Title: DENND11, DENN domain-containing protein 11 in Homo sapiens [A4D1U4]

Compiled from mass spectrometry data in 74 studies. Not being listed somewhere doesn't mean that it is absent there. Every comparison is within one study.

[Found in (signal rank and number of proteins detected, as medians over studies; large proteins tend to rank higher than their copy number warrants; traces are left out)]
- SK-MEL-28 cells | rank 3000 of 11000 (1 study)
- anterior lens capsule | rank 2300 of 5500 (1 study)
- CD4+ T cells | rank 2800 of 7700 (1 study)
- patient-derived tumoroids | rank 2900 of 6600 (1 study)
- iPSC-derived macrophages | rank 3500 of 9100 (1 study)
- Huh7 cells | rank 4000 of 10000 (2 studies, 1700 to 6200)
- blastocyst | rank 3000 of 5800 (1 study)
- BT-20 cells | rank 3900 of 8100 (1 study)
- HEK293 Flp-In cells | rank 4100 of 8400 (1 study)
- LNCaP cells | rank 4200 of 8800 (1 study)
- telencephalic organoids | rank 3500 of 5900 (1 study)
- HMy2.C1R cells | rank 4000 of 7700 (1 study)
- cultured cancer cells | rank 4200 of 8300 (1 study)
- neural progenitor cells | rank 3500 of 5700 (1 study)
- substantia nigra | rank 3300 of 5000 (2 studies)
- colorectal tumor | rank 4300 of 8000 (2 studies, 3200 to 5400)
- H441 cells | rank 4400 of 7700 (2 studies, 3900 to 5000)
- U2OS cells | rank 4700 of 8700 (1 study)
- Jurkat cells | rank 4500 of 7500 (3 studies, 4300 to 5400)
- A549 cells (Homo sapiens with Influenza A virus) | rank 4800 of 8600 (1 study)
- brain | rank 4200 of 6300 (1 study)
- HAP1 cells | rank 4400 of 7100 (1 study)
- double-positive cells | rank 4000 of 5800 (1 study)
- medulloblastoma | rank 4800 of 8200 (1 study)
- medulloblastoma tumor | rank 4900 of 8300 (1 study)
- LS180 cells | rank 5700 of 11000 (1 study)
- MDA-MB-468 cells | rank 5800 of 11000 (1 study)
- OV231 cells | rank 4700 of 7200 (1 study)
- pancreatic islets | rank 4700 of 6900 (1 study)
- prostate cancer cells | rank 5600 of 9600 (1 study)
- SW1463 cells | rank 5300 of 8600 (1 study)
- PC-3 cells | rank 5500 of 9000 (1 study)
- induced pluripotent stem cells | rank 5400 of 8800 (4 studies, 4000 to 6500)
- HEK293T cells | rank 5300 of 8100 (4 studies, 3800 to 5400)
- HEK293 cells | rank 5500 of 8700 (3 studies, 5000 to 5700)
- liver endothelial cells | rank 5500 of 8400 (1 study)
- aortic endothelial cells | rank 5600 of 8600 (1 study)
- HT-29 cells | rank 5900 of 9400 (2 studies, 5400 to 6500)
- brain endothelial cells | rank 5700 of 8500 (1 study)
- HUVEC | rank 5700 of 8500 (1 study)
- cardiac endothelial cells | rank 5700 of 8400 (1 study)
- COR-L24 cells | rank 5800 of 8500 (1 study)
- blood outgrowth endothelial cells | rank 5800 of 8300 (1 study)
- endothelial colony forming cells | rank 5800 of 8300 (1 study)
- mobilized peripheral blood CD34+ cells | rank 5800 of 8300 (1 study)
- lung endothelial cells | rank 5900 of 8500 (1 study)
- T-REx-293 cells | rank 6100 of 8900 (1 study)
- embryoid bodies | rank 6400 of 9500 (1 study)
- embryonic stem cells | rank 6200 of 8900 (1 study)
- D283 Med cells | rank 6500 of 9600 (1 study)
- iPSC-derived cardiomyocytes | rank 6900 of 11000 (1 study)
- lung | rank 6600 of 9800 (2 studies, 5900 to 7200)
- MDA-MB-231 cells | rank 6500 of 9500 (2 studies, 6300 to 6600)
- Merkel cell carcinoma xenograft tumor (Homo sapiens with Mus musculus) | rank 7300 of 11000 (1 study)
- 1321N1 cells | rank 7500 of 11000 (1 study)

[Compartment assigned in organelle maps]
- lysosome | HEK293 cells

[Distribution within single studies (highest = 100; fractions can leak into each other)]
- SK-BR-3 cells 100, HCC70 cells 95, HCC1569 cells 71, LCC2 cells 65, down to BT-549 cells 53
- SUM185PE cells 100, MDA-MB-453 cells 80, MDA-MB-231 cells 58, MDA-MB-468 cells 58, down to BT-549 cells 52
- TALL-104 cells 100, COG-LL-356h cells 94, CCRF-SB cells 89, 380 cells 87, down to Kasumi-9 cells 30

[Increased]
- 22Rv1 prostate cancer cells vs benign RWPE-1 cells, both in MEM [human 22Rv1 prostate cancer cells vs human RWPE-1 benign prostate epithelial cells]: quantified only in 22Rv1 (n=3)
- chronic heat stress 39 °C for 4 days vs 37 °C, Hsp90β knockout [human HEK293T cells]: 1.7× (n=3)
- iPSC 201B7 vs parental dermal fibroblasts [human induced pluripotent stem cells 201B7 vs human dermal fibroblasts HDF1388 in culture]: 2.2× (n=3)
- LNCaP prostate cancer cells vs benign RWPE-1 cells, both in MEM [human LNCaP prostate cancer cells vs human RWPE-1 benign prostate epithelial cells]: quantified only in LNCaP (n=3)
- radioresistant vs parental (radiosensitive) [human MDA-MB-231 triple-negative breast cancer cells]: 2.1× (n=3)

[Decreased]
- hypoxia (1% O2, 1 week) vs normoxia (21% O2) [human HEK293 wild-type cells]: 1.6× (n=3)
- diclofenac vs DMSO vehicle [human HepG2 hepatoma cells]: 1.5× (n=3)
- DMAG-17 (3 days) vs untreated [proliferative early-passage human IMR90 lung fibroblasts]: quantified only in untreated (n=3)
- day 1 vs day 0 of neuronal differentiation [H9 human embryonic stem cells differentiating into induced neurons by NGN2 induction]: 1.5× (n=2)
- day 2 vs day 0 of neuronal differentiation [H9 human embryonic stem cells differentiating into induced neurons by NGN2 induction]: 1.7× (n=2)
- day 4 vs day 0 of neuronal differentiation [H9 human embryonic stem cells differentiating into induced neurons by NGN2 induction]: 2.1× (n=2)
- day 6 vs day 0 of neuronal differentiation [H9 human embryonic stem cells differentiating into induced neurons by NGN2 induction]: 1.9× (n=2); this study has 3 more such comparisons
- day 17 of differentiation vs day 0 [human induced pluripotent stem cells differentiated into keratinocytes in culture]: 1.7× (n=5)
- day 3 of neuronal differentiation vs undifferentiated iPSCs [human KOLF2.1J iPSCs differentiated into neurons in culture]: 2.8× (n=5)
- day 7 of neuronal differentiation vs undifferentiated iPSCs [human KOLF2.1J iPSCs differentiated into neurons in culture]: 4.7× (n=5)
- day 21 of neuronal differentiation vs undifferentiated iPSCs [human KOLF2.1J iPSCs differentiated into neurons in culture]: 2.2× (n=5)
- day 28 of neuronal differentiation vs undifferentiated iPSCs [human KOLF2.1J iPSCs differentiated into neurons in culture]: 2.4× (n=5)
- 5 uM brequinar (7 days) vs DMSO [human PaTu-8902 pancreatic cancer cells]: 1.5× (n=3)
- day 3 vs day 0 of neuronal induction, 2D culture [human ReNcell neural stem cells differentiated into neurons]: 1.6× (n=2)
- day 8 vs day 0 of neuronal induction, 2D culture [human ReNcell neural stem cells differentiated into neurons]: 2.3× (n=2)
- day 18 vs day 0 of neuronal induction, 2D culture [human ReNcell neural stem cells differentiated into neurons]: 1.8× (n=2)
- day 8 vs day 0 of neuronal induction, 3D culture [human ReNcell neural stem cells differentiated into neurons]: 1.6× (n=2)
- day 18 vs day 0 of neuronal induction, 3D culture [human ReNcell neural stem cells differentiated into neurons]: 1.7× (n=2)

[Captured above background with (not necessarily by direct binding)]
- FLAG-ACAD11 pull-down vs empty vector control pull-down [anti-FLAG pull-downs from human HEK293 cells]: 9.3× (n=5)
- TwinStrep-AMPK alpha1 pull-down vs vector control pull-down [Strep affinity pull-downs from human HEK293T cells]: quantified only in AMPK alpha1 bait (n=3)
- with hydroxylamine vs without hydroxylamine [acyl-biotin exchange pull-downs from human HEK293T cells]: quantified only in with hydroxylamine (n=2)
- endosome APEX2 (2xFYVE) vs cytosolic APEX2 (NES) [streptavidin pull-downs of APEX2-biotinylated proteins from human HEK293T cells]: 2.8× (n=3)
- lysosomal APEX2 (LAMP1) vs cytosolic APEX2 (NES) [streptavidin pull-downs of APEX2-biotinylated proteins from human HEK293T cells]: 5.6× (n=3)
- late endosome/lysosome APEX2 (LAMTOR1) vs cytosolic APEX2 (NES) [streptavidin pull-downs of APEX2-biotinylated proteins from human HEK293T cells]: 2.2× (n=3)

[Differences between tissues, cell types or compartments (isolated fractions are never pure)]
- late vs early endosomes, infected without amphotericin B [Homo sapiens A549 cells]: 1.9× higher (n=3)
- nucleus vs cytosol, resting cells [Homo sapiens CD4+ T cells]: 4.3× higher (n=3)

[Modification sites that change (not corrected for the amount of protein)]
- Y213 phosphorylation (A4D1U4): 10% serum (10 min) vs untreated [human BT-474 cells]: 5.6× higher (n=4)